## PA14_45930 – EAL domain-containing protein in Pseudomonas aeruginosa

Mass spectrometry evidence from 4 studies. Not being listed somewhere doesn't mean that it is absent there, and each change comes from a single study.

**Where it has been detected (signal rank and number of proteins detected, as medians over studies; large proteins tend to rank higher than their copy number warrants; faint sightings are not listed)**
cultured cells — #1400 of 2700 (3 studies, 890 to 1400)
pellicle biofilm — #1200 of 1800 (1 study)

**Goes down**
Pseudomonas aeruginosa UCBPP-PA14 cells in MOPS minimal medium; nutrient-replete growth vs 48 h nitrogen starvation: 3-fold (n=4)